# Hibch – 3-hydroxyisobutyryl-CoA hydrolase, mitochondrial in Drosophila melanogaster

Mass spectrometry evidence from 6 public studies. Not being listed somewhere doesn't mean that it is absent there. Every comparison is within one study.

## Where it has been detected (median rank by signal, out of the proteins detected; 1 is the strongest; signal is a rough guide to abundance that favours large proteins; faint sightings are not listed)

- larva	no. 670 of 5100 (2 studies, 550 to 800)
- prepupa	no. 920 of 6900 (1 study)
- testis	no. 1400 of 5700 (1 study)
- S2 cells	no. 800 of 1400 (1 study)
- S2 cells (Drosophila melanogaster with Cricket paralysis virus)	no. 800 of 1400 (1 study)
- embryo	no. 880 of 1600 (1 study)

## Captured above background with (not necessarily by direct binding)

- formaldehyde crosslinked vs non-crosslinked [oligo-dT polyA+ RNA pull-downs from Drosophila S2 cells]: 4.9-fold (n=3)